# ARPIN, Arpin in Equus caballus [F6W2Q3]

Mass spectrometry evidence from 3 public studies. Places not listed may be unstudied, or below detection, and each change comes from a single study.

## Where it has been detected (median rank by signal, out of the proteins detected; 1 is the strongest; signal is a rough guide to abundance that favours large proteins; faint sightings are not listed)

• common digital extensor tendon | rank 790 of 3800 (1 study)
• superficial digital flexor tendon | rank 880 of 4600 (1 study)
• deep digital flexor tendon | rank 890 of 3900 (1 study)
• endometrium | rank 930 of 2000 (1 study)
• left atrium | rank 1300 of 2500 (1 study)